## Vibrio cholerae MSHA biogenesis protein MshH (VC_0398)

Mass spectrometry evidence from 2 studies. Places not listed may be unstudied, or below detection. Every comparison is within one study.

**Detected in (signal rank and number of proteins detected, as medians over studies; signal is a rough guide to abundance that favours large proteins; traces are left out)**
- cultured cells: #1400 of 2200 (1 study)

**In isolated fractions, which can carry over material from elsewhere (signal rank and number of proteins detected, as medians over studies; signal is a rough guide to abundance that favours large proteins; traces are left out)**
- cultured cells, membranes: #490 of 1700 (1 study)

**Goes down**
- Vibrio cholerae cells | luxO and hapR double knockout vs luxO knockout | 1.4× (n=4)